## Tail tendon insoluble-fraction proteome of Col1a2-null versus wild-type C57BL/6N mice

Col1a2 encodes the alpha-2 chain of type I collagen, which normally assembles with two alpha-1 chains into a heterotrimer. Mice homozygous for the Col1a2 tm1b null allele lack this chain, so any type I collagen they make must be alpha1(I) homotrimer. Tail tendons from 18-week-old female null and wild-type C57BL/6N mice were extracted in sequence, and this comparison uses the high-salt and SDS fraction enriched for the insoluble fibrillar matrix.

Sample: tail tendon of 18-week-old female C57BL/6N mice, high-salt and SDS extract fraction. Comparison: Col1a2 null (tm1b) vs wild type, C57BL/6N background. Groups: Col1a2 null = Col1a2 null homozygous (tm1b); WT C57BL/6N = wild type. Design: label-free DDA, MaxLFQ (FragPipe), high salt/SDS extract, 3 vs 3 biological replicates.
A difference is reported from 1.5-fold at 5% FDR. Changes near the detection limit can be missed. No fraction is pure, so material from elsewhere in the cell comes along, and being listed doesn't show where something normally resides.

Of 446 proteins compared, 5 were higher and 2 lower in “Col1a2 null” than in “WT C57BL/6N”.

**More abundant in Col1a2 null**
symbol,fold_change,q
Dpt,7.5-fold,0.008
H1-5,2.6-fold,0.04

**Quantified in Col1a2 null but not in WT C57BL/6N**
gene_name,replicates_detected
Ltbp1,3/3
Ncam1,3/3
Matn4,3/3

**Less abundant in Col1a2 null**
gene_name,fold_change,q
Col1a2,310-fold,0.004
C1qtnf5,4.1-fold,0.03

The collagen alpha-2(I) chain drops by more than two hundred-fold, confirming loss of the protein in the null tendons. Dermatopontin, a small matrix protein that binds decorin and influences collagen fibril assembly, is higher, and matrilin-4 and LTBP1 were detected only in the null tendons.